htpX (Protease HtpX) in Pseudomonas aeruginosa

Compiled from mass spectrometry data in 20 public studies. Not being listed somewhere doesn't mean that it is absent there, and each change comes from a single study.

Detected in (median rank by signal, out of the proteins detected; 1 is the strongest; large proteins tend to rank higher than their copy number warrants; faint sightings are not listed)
* cultured cells (Pseudomonas aeruginosa with Pseudomonas phage WCHPA-P1): rank 410 of 3400 (1 study)
* cultured cells: rank 990 of 2800 (17 studies, middle half 830 to 1200)
* cultured cells (Pseudomonas aeruginosa with Pseudomonas phage phiKZ): rank 1300 of 3000 (2 studies, 930 to 1600)
* pellicle biofilm: rank 1100 of 1800 (1 study)

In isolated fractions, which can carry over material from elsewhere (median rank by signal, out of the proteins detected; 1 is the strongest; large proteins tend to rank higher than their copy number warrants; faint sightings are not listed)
* cultured cells, membranes: rank 400 of 3600 (1 study)

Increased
* carbenicillin (4 h) vs untreated 4 h control [Pseudomonas aeruginosa clinical isolate LESB58 grown in cation-adjusted Mueller-Hinton broth]: 2.2x (n=4)

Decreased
* nutrient-replete growth vs 48 h nitrogen starvation [Pseudomonas aeruginosa UCBPP-PA14 cells in MOPS minimal medium]: 1.6x (n=4)
* 10 µM D3 vs DMSO [Pseudomonas aeruginosa PAO1 cells]: 1.6x (n=4)

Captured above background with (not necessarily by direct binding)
* 100 µM D3 probe enrichment vs DMSO [streptavidin enrichments of D3 probe-labelled proteins from Pseudomonas aeruginosa PAO1 cells]: 2.3x (n=4)